## rps2 Small ribosomal subunit protein uS5, Schizosaccharomyces pombe

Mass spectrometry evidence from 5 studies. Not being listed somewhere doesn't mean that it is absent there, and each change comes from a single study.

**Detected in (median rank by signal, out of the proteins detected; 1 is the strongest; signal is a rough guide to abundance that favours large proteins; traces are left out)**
- cultured cells — rank 86 of 1800 (4 studies, 53 to 290)

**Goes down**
- phosphate-free medium for 4 h vs before starvation [Schizosaccharomyces pombe whole-cell lysates]: 1.4-fold
- phosphate-free medium for 8 h vs before starvation [Schizosaccharomyces pombe whole-cell lysates]: 2.3-fold
- phosphate-free medium for 12 h vs before starvation [Schizosaccharomyces pombe whole-cell lysates]: 3.1-fold
- phosphate-free medium for 24 h vs before starvation [Schizosaccharomyces pombe whole-cell lysates]: 3.8-fold